OSJNBa0041P03.2, Signal tranduction protein, Oryza sativa

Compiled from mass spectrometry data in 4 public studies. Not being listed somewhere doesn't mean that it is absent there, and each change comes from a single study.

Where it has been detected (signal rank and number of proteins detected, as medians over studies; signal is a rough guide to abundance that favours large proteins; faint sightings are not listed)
- leaf: rank 1300 of 7800 (3 studies, 1200 to 5900)
- seedling: rank 1100 of 4200 (1 study)
- seed: rank 2000 of 6000 (1 study)

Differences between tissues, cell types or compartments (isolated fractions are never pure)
- Oryza sativa | seed vs leaf | 1.8x lower (n=3)